**Pre-mRNA-splicing factor SLU7 (sluh-7) in Caenorhabditis elegans [Q21278]**

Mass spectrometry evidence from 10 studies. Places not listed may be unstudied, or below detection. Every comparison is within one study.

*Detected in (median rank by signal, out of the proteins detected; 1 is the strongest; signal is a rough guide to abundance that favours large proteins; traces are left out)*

- whole body — #2100 of 5300 (2 studies, 1300 to 2800)
- gonad — #1700 of 2500 (1 study)
- L4 larva — #3200 of 6000 (1 study)
- whole organism — #2900 of 4800 (4 studies, 2600 to 3200)
- young adult — #3400 of 5400 (1 study)
- whole animal — #3300 of 5200 (2 studies, 3000 to 3700)

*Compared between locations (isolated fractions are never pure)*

- Caenorhabditis elegans; gonad vs intestine, tissue pooled from five worms: 5.2-fold higher (n=4)